# TGFBI Transforming growth factor-beta-induced protein ig-h3, Bos taurus

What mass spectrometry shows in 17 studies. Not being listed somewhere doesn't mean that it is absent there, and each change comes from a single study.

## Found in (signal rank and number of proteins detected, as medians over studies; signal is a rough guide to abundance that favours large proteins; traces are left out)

- rumen epithelium [no. 160 of 3000 (1 study)]
- liver [no. 99 of 720 (1 study)]
- submandibular gland [no. 290 of 3100 (1 study)]
- blood serum [no. 120 of 400 (1 study)]
- anterior pituitary [no. 370 of 3800 (1 study)]
- rumen wall [no. 350 of 560 (1 study)]
- skeletal muscle [no. 500 of 940 (1 study)]
- oocytes [no. 550 of 840 (1 study)]
- corpus luteum [no. 790 of 1700 (1 study)]
- kidney [no. 1600 of 5200 (1 study)]
- testis [no. 1600 of 4400 (1 study)]
- embryo [no. 990 of 1700 (1 study)]
- arcuate nucleus [no. 1600 of 4300 (1 study)]
- blastocyst [no. 1200 of 2000 (1 study)]
- myoblasts [no. 2900 of 4800 (1 study)]

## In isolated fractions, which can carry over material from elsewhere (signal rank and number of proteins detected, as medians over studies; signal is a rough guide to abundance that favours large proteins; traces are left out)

- oviduct, decellularized extracellular matrix [no. 43 of 2500 (1 study)]
- fetal bovine serum, small extracellular vesicles [no. 37 of 800 (1 study)]
- ovarian medulla, decellularized extracellular matrix [no. 62 of 2200 (1 study)]
- ovarian cortex, decellularized extracellular matrix [no. 76 of 1900 (1 study)]
- endometrium, decellularized extracellular matrix [no. 83 of 1900 (1 study)]
- bone, guanidine HCl extract [no. 89 of 620 (1 study)]

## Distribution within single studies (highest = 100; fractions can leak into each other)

- oviduct decellularized extracellular matrix 100, ovarian medulla decellularized extracellular matrix 73, ovarian cortex decellularized extracellular matrix 56, endometrium decellularized extracellular matrix 35

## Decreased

- small extracellular vesicles isolated by ultracentrifugation from foetal bovine serum; heat inactivation after EV depletion vs no heat inactivation: 3-fold (n=3)
- small extracellular vesicles isolated by ultracentrifugation from foetal bovine serum; heat inactivation after EV depletion vs heat inactivation before EV depletion: 2.3-fold (n=3)

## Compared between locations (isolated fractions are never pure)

- Bos taurus decellularized extracellular matrix; endometrium vs oviduct: 2.7-fold lower (n=10)